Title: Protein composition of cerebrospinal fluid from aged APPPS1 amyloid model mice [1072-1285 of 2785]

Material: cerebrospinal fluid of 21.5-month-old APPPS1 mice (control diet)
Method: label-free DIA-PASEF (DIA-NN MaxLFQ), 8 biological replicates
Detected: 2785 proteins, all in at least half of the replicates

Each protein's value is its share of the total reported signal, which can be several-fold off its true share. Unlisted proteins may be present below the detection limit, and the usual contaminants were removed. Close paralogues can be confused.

Immunoglobulin heavy variable 7-3 (Ighv7-3) [A0A075B5R2] — 76 ppm
ADP-ribosylation factor 5 (Arf5) [P84084] — 76 ppm
Lysosomal acid phosphatase (Acp2) [P24638] — 76 ppm
Chondroitin sulfate proteoglycan 4 (Cspg4) [Q8VHY0] — 76 ppm
Poly(rC)-binding protein 1 (Pcbp1) [P60335] — 76 ppm
Ficolin-1 (Fcn1) [O70165] — 75 ppm
Glutathione S-transferase theta-2 (Gstt2) [Q61133] — 75 ppm
Disintegrin and metalloproteinase domain-containing protein 22 (Adam22) [Q9R1V6] — 75 ppm
Immunoglobulin heavy variable 4-1 (Ighv4-1) [A0A075B5R5] — 75 ppm
Heparan-sulfate 6-O-sulfotransferase 1 (Hs6st1) [Q9QYK5] — 75 ppm
Phospholipase A1 member A (Pla1a) [Q8VI78] — 75 ppm
Pro-neuropeptide Y (Npy) [P57774] — 75 ppm
Immunoglobulin heavy variable 7-1 (Ighv7-1) [A0A075B5S2] — 75 ppm
Neuroligin-1 (Nlgn1) [Q99K10] — 75 ppm
N-acetylglucosamine-1-phosphotransferase subunit gamma (Gnptg) [Q6S5C2] — 75 ppm
Myotrophin (Mtpn) [P62774] — 75 ppm
Glutathione synthetase (Gss) [P51855] — 74 ppm
Oxytocin-neurophysin 1 (Oxt) [P35454] — 74 ppm
Dehydrogenase/reductase SDR family member 6 (Bdh2) [Q8JZV9] — 74 ppm
AP-2 complex subunit alpha-1 (Ap2a1) [P17426] — 74 ppm
Protocadherin 10 (Pcdh10) [E9PXQ7] — 74 ppm
Xaa-Pro dipeptidase (Pepd) [Q11136] — 74 ppm
Prostaglandin E synthase 3 (Ptges3) [Q9R0Q7] — 74 ppm
Actin-related protein 2/3 complex subunit 1B (Arpc1b) [Q9WV32] — 74 ppm
Stathmin (Stmn1) [P54227] — 74 ppm
Alpha-crystallin B chain (Cryab) [P23927] — 73 ppm
Coatomer subunit alpha (Copa) [Q8CIE6] — 73 ppm
Basigin (Bsg) [P18572] — 72 ppm
Fermitin family homolog 2 (Fermt2) [Q8CIB5] — 72 ppm, detected in 7 of 8
Lambda-crystallin homolog (Cryl1) [Q99KP3] — 72 ppm
Large ribosomal subunit protein uL2 (Rpl8) [P62918] — 72 ppm
Bifunctional epoxide hydrolase 2 (Ephx2) [P34914] — 72 ppm
Plectin (Plec) [Q9QXS1] — 72 ppm
Biliverdin reductase A (Blvra) [Q9CY64] — 72 ppm
Hephaestin (Heph) [Q9Z0Z4] — 72 ppm
Pyridoxal phosphate homeostasis protein (Plpbp) [Q9Z2Y8] — 72 ppm
Interleukin-18-binding protein (Il18bp) [Q9Z0M9] — 72 ppm
Tumor protein D54 (Tpd52l2) [Q9CYZ2] — 71 ppm
Myosin light chain 1/3, skeletal muscle isoform (Myl1) [P05977] — 71 ppm
Major vault protein (Mvp) [Q9EQK5] — 71 ppm
Coagulation factor XIII B chain (F13b) [Q07968] — 71 ppm
Phosphoacetylglucosamine mutase (Pgm3) [Q9CYR6] — 71 ppm
Factor VII-activating protease (Habp2) [Q8K0D2] — 71 ppm
Histocompatibility 2, Q region locus 4 (H2-Q4) [Q8HWB2] — 71 ppm
Arylsulfatase A (Arsa) [P50428] — 71 ppm
Selenoprotein M (Selenom) [Q8VHC3] — 71 ppm
Sushi, von Willebrand factor type A, EGF and pentraxin domain-containing protein 1 (Svep1) [A2AVA0] — 71 ppm
E3 ubiquitin-protein ligase NEDD4 (Nedd4) [P46935] — 71 ppm
Rho GDP-dissociation inhibitor 2 (Arhgdib) [Q61599] — 71 ppm
Complement decay-accelerating factor, GPI-anchored (Cd55) [Q61475] — 71 ppm
Neudesin (Nenf) [Q9CQ45] — 70 ppm
Electron transfer flavoprotein subunit beta (Etfb) [Q9DCW4] — 70 ppm
Protein-glucosylgalactosylhydroxylysine glucosidase (Pgghg) [Q8BP56] — 70 ppm
Peptidyl-prolyl cis-trans isomerase FKBP1A (Fkbp1a) [P26883] — 70 ppm
Prelamin-A/C (Lmna) [P48678] — 70 ppm
Interleukin-6 receptor subunit beta (Il6st) [Q00560] — 70 ppm
Serine/arginine-rich splicing factor 3 (Srsf3) [P84104] — 69 ppm
LRP chaperone MESD (Mesd) [Q9ERE7] — 69 ppm
Thrombospondin-2 (Thbs2) [Q03350] — 69 ppm
Queuosine 5'-phosphate N-glycosylase/hydrolase (QNG1) [G3X8U3] — 69 ppm
Hypoxia up-regulated protein 1 (Hyou1) [Q9JKR6] — 69 ppm
Small glutamine-rich tetratricopeptide repeat-containing protein alpha (Sgta) [Q8BJU0] — 69 ppm
Ketimine reductase mu-crystallin (Crym) [O54983] — 69 ppm
Protein arginine N-methyltransferase 1 (Prmt1) [Q9JIF0] — 69 ppm
Large ribosomal subunit protein eL19 (Rpl19) [P84099] — 69 ppm
Immunoglobulin heavy variable 1-26 (Ighv1-26) [A0A075B5V0] — 68 ppm
Insulin-like growth factor-binding protein complex acid labile subunit (Igfals) [P70389] — 68 ppm
Adhesion G protein-coupled receptor L3 (Adgrl3) [Q80TS3] — 68 ppm
Cell cycle exit and neuronal differentiation protein 1 (Cend1) [Q9JKC6] — 68 ppm, detected in 7 of 8
Coatomer subunit delta (Arcn1) [Q5XJY5] — 68 ppm
Aflatoxin B1 aldehyde reductase member 2 (Akr7a2) [Q8CG76] — 68 ppm
Protein phosphatase 1 regulatory subunit 7 (Ppp1r7) [Q3UM45] — 68 ppm
Asparagine--tRNA ligase, cytoplasmic (Nars1) [Q8BP47] — 68 ppm
Large ribosomal subunit protein uL3 (Rpl3) [P27659] — 68 ppm
Protocadherin Fat 2 (Fat2) [Q5F226] — 68 ppm
Heat shock protein 105 kDa (Hsph1) [Q61699] — 68 ppm
Peptidyl-prolyl cis-trans isomerase FKBP4 (Fkbp4) [P30416] — 67 ppm
Eukaryotic translation initiation factor 1A (Eif1a) [Q60872] — 67 ppm
Adenylosuccinate lyase (Adsl) [P54822] — 67 ppm
Immunoglobulin kappa variable 8-19 (Igkv8-19) [A0A140T8M4] — 67 ppm
Zinc transporter ZIP6 (Slc39a6) [Q8C145] — 66 ppm
Fibulin-2 (Fbln2) [P37889] — 65 ppm
Serine/threonine-protein phosphatase PP1-beta catalytic subunit (Ppp1cb) [P62141] — 65 ppm
Serine--tRNA ligase, cytoplasmic (Sars1) [P26638] — 65 ppm
Annexin A1 (Anxa1) [P10107] — 65 ppm
Biglycan (Bgn) [P28653] — 65 ppm
Coatomer subunit gamma-1 (Copg1) [Q9QZE5] — 65 ppm
Immunoglobulin heavy variable 1-62-2 (Ighv1-62-2) [A0A075B680] — 65 ppm
Medium-chain specific acyl-CoA dehydrogenase, mitochondrial (Acadm) [P45952] — 65 ppm
Inosine triphosphate pyrophosphatase (Itpa) [Q9D892] — 65 ppm
Insulin-like growth factor 1 (Igf1) [P05017] — 65 ppm
Immunoglobulin kappa chain variable 13-84 (Igkv13-84) [A0A140T8N3] — 65 ppm
Sodium- and chloride-dependent GABA transporter 1 (Slc6a1) [P31648] — 65 ppm
Cadherin-8 (Cdh8) [P97291] — 64 ppm
Mannan-binding lectin serine protease 1 (Masp1) [P98064] — 64 ppm
Heterogeneous nuclear ribonucleoprotein D0 (Hnrnpd) [Q60668] — 64 ppm
Large ribosomal subunit protein uL23 (Rpl23a) [P62751] — 64 ppm
Olfactomedin-like protein 2A (Olfml2a) [Q8BHP7] — 64 ppm
Ras suppressor protein 1 (Rsu1) [Q01730] — 64 ppm, detected in 7 of 8
Tubulin-specific chaperone A (Tbca) [P48428] — 63 ppm
T-complex protein 1 subunit zeta (Cct6a) [P80317] — 63 ppm
Legumain (Lgmn) [O89017] — 63 ppm
Threonine synthase-like 2 (Thnsl2) [Q80W22] — 62 ppm
CXXC motif containing zinc binding protein (Czib) [Q8BHG2] — 62 ppm
Glutamate dehydrogenase 1, mitochondrial (Glud1) [P26443] — 62 ppm
Large ribosomal subunit protein eL32 (Rpl32) [P62911] — 62 ppm
Trans-L-3-hydroxyproline dehydratase (L3hypdh) [Q9CXA2] — 62 ppm
D-aminoacyl-tRNA deacylase 1 (Dtd1) [Q9DD18] — 62 ppm, detected in 7 of 8
Cell surface glycoprotein MUC18 (Mcam) [Q8R2Y2] — 61 ppm
DnaJ homolog subfamily C member 3 (Dnajc3) [Q91YW3] — 61 ppm
Septin-4 (Septin4) [P28661] — 61 ppm, detected in 7 of 8
Far upstream element-binding protein 2 (Khsrp) [Q3U0V1] — 61 ppm
ADP-ribosylation factor-like protein 3 (Arl3) [Q9WUL7] — 61 ppm
Serine/threonine-protein phosphatase 2A 55 kDa regulatory subunit B alpha isoform (Ppp2r2a) [Q6P1F6] — 61 ppm
Peptidyl-prolyl cis-trans isomerase FKBP3 (Fkbp3) [Q62446] — 61 ppm, detected in 7 of 8
Bifunctional glutamate/proline--tRNA ligase (Eprs1) [Q8CGC7] — 61 ppm
Utrophin (Utrn) [E9Q6R7] — 61 ppm
V-type proton ATPase subunit B, brain isoform (Atp6v1b2) [P62814] — 61 ppm
N-acetylgalactosamine kinase (Galk2) [Q68FH4] — 61 ppm, detected in 7 of 8
Small ribosomal subunit protein uS12 (Rps23) [P62267] — 61 ppm
6-pyruvoyl tetrahydrobiopterin synthase (Pts) [Q9R1Z7] — 61 ppm
Matrix Gla protein (Mgp) [P19788] — 61 ppm, detected in 6 of 8
Epiplakin (Eppk1/Plec) [Q8R0W0] — 61 ppm
Eukaryotic translation initiation factor 3 subunit I (Eif3i) [Q9QZD9] — 61 ppm, detected in 7 of 8
Alanine--tRNA ligase, cytoplasmic (Aars1) [Q8BGQ7] — 60 ppm
Eukaryotic translation initiation factor 3 subunit C (Eif3c) [Q8R1B4] — 60 ppm
Hypoxanthine-guanine phosphoribosyltransferase (Hprt1) [P00493] — 60 ppm
28 kDa heat- and acid-stable phosphoprotein (Pdap1) [Q3UHX2] — 60 ppm
Contactin-6 (Cntn6) [Q9JMB8] — 60 ppm
Filamin-C (Flnc) [Q8VHX6] — 60 ppm
Omega-amidase NIT2 (Nit2) [Q9JHW2] — 60 ppm
GTP-binding protein (Ifi47) [Q61635] — 60 ppm
Aminoacylase-1 (Acy1) [Q99JW2] — 60 ppm
Synaptotagmin-1 (Syt1) [P46096] — 60 ppm
Sodium/potassium-transporting ATPase subunit alpha-1 (Atp1a1) [Q8VDN2] — 60 ppm
1-phosphatidylinositol 4,5-bisphosphate phosphodiesterase delta-1 (Plcd1) [Q8R3B1] — 60 ppm, detected in 7 of 8
Calnexin (Canx) [P35564] — 59 ppm
Adenylosuccinate synthetase isozyme 1 (Adss1) [P28650] — 59 ppm
Trifunctional purine biosynthetic protein adenosine-3 (Gart) [Q64737] — 59 ppm
Albumin superfamily member 1 (Albfm1) [F8VQ07] — 59 ppm
Large ribosomal subunit protein uL1 (Rpl10a) [P53026] — 59 ppm
Immunoglobulin kappa variable 3-2 (Igkv3-2) [A0A075B5P0] — 59 ppm
Septin-8 (Septin8) [Q8CHH9] — 59 ppm
Small ribosomal subunit protein eS4 (Rps4x) [P62702] — 58 ppm
Heterogeneous nuclear ribonucleoprotein A/B (Hnrnpab) [Q99020] — 58 ppm
Fibrillin-1 (Fbn1) [Q61554] — 58 ppm
Protocadherin gamma C3 (Pcdhgc3) [Q91XX1] — 58 ppm
Tubulin polymerization-promoting protein (Tppp) [Q7TQD2] — 58 ppm
Aminopeptidase N (Anpep) [P97449] — 58 ppm
Protein NDRG1 (Ndrg1) [Q62433] — 58 ppm
Very low-density lipoprotein receptor (Vldlr) [P98156] — 58 ppm
Sushi, nidogen and EGF-like domain-containing protein 1 (Sned1) [Q70E20] — 58 ppm
Protein S100-A11 (S100a11) [P50543] — 58 ppm
Myc box-dependent-interacting protein 1 (Bin1) [O08539] — 58 ppm
Eukaryotic translation initiation factor 1 (Eif1) [P48024] — 58 ppm
Phosphoribosylformylglycinamidine synthase (Pfas) [Q5SUR0] — 58 ppm
Osteomodulin (Omd) [O35103] — 58 ppm
Coatomer subunit beta (Copb1) [Q9JIF7] — 57 ppm
Reticulocalbin-2 (Rcn2) [Q8BP92] — 57 ppm
Long-chain specific acyl-CoA dehydrogenase, mitochondrial (Acadl) [P51174] — 57 ppm
Proteasome subunit beta type-5 (Psmb5) [O55234] — 57 ppm
Vacuolar protein sorting-associated protein 26B (Vps26b) [Q8C0E2] — 57 ppm
Large ribosomal subunit protein eL31 (Rpl31) [P62900] — 57 ppm, detected in 7 of 8
Serine/threonine-protein kinase D1 (Prkd1) [Q62101] — 57 ppm, detected in 4 of 8
Immunoglobulin kappa chain variable 9-120 (Igkv9-120) [P01639] — 57 ppm
Threonine--tRNA ligase 1, cytoplasmic (Tars1) [Q9D0R2] — 57 ppm
Solute carrier family 38 member 10 (Slc38a10) [Q5I012] — 57 ppm
Myosin-10 (Myh10) [Q61879] — 57 ppm
Arginase-1 (Arg1) [Q61176] — 57 ppm
Netrin receptor DCC (Dcc) [P70211] — 57 ppm
Vacuolar protein sorting-associated protein 26A (Vps26a) [P40336] — 57 ppm
Filamin-B (Flnb) [Q80X90] — 56 ppm
T-complex protein 1 subunit delta (Cct4) [P80315] — 56 ppm
T-complex protein 1 subunit alpha (Tcp1) [P11983] — 56 ppm
Alpha-2,8-sialyltransferase 8E (St8sia5) [P70126] — 56 ppm
Transmembrane protein 132B (Tmem132b) [F7BAB2] — 56 ppm
Translin (Tsn) [Q62348] — 56 ppm
Microtubule-associated protein RP/EB family member 1 (Mapre1) [Q61166] — 56 ppm
Nucleoredoxin (Nxn) [P97346] — 56 ppm
Mitogen-activated protein kinase 1 (Mapk1) [P63085] — 56 ppm
Semaphorin-3E (Sema3e) [P70275] — 56 ppm
Quinone oxidoreductase (Cryz) [P47199] — 56 ppm
Amphiphysin (Amph) [Q7TQF7] — 56 ppm
Elongin-B (Elob) [P62869] — 56 ppm
ADP-ribosylhydrolase ARH1 (Adprh) [P54923] — 56 ppm
Eukaryotic translation initiation factor 3 subunit J-A (Eif3j1/Eif3j2) [Q3UGC7] — 56 ppm
Alanyl-tRNA editing protein Aarsd1 (Aarsd1) [Q3THG9] — 55 ppm
Ubiquitin carboxyl-terminal hydrolase 14 (Usp14) [Q9JMA1] — 55 ppm
Proenkephalin-B (Pdyn) [O35417] — 55 ppm
Adapter molecule crk (Crk) [Q64010] — 55 ppm
Poly(rC)-binding protein 2 (Pcbp2) [Q61990] — 55 ppm
Hexokinase-1 (Hk1) [P17710] — 55 ppm
ATP-dependent 6-phosphofructokinase, platelet type (Pfkp) [Q9WUA3] — 55 ppm
Glycine--tRNA ligase (Gars1) [Q9CZD3] — 55 ppm
Growth factor receptor-bound protein 2 (Grb2) [Q60631] — 55 ppm
Annexin A6 (Anxa6) [P14824] — 55 ppm
T-complex protein 1 subunit epsilon (Cct5) [P80316] — 55 ppm
3'(2'),5'-bisphosphate nucleotidase 1 (Bpnt1) [Q9Z0S1] — 55 ppm
Ubiquitin-conjugating enzyme E2 L3 (Ube2l3) [P68037] — 55 ppm
Peptidyl-prolyl cis-trans isomerase D (Ppid) [Q9CR16] — 55 ppm
Ras-related protein Rab-14 (Rab14) [Q91V41] — 55 ppm
Eukaryotic translation initiation factor 3 subunit E (Eif3e) [P60229] — 54 ppm, detected in 7 of 8
Fumarate hydratase, mitochondrial (Fh) [P97807] — 54 ppm
Dyslexia-associated protein KIAA0319 homolog (Kiaa0319) [Q5SZV5] — 54 ppm
Laminin subunit alpha-1 (Lama1) [P19137] — 54 ppm
von Willebrand factor (Vwf) [Q8CIZ8] — 54 ppm
Catechol O-methyltransferase (Comt) [O88587] — 54 ppm
Matrix remodeling-associated protein 8 (Mxra8) [Q9DBV4] — 54 ppm
Collagen alpha-1(XVIII) chain (Col18a1) [P39061] — 54 ppm
Phosphatidylinositol transfer protein alpha isoform (Pitpna) [P53810] — 54 ppm
Protein phosphatase inhibitor 2 (Ppp1r2) [Q9DCL8] — 54 ppm, detected in 7 of 8
Polypeptide N-acetylgalactosaminyltransferase 2 (Galnt2) [Q6PB93] — 54 ppm
Indolethylamine N-methyltransferase (Inmt) [P40936] — 54 ppm
Protocadherin 7 (Pcdh7) [A0A0A6YY83] — 54 ppm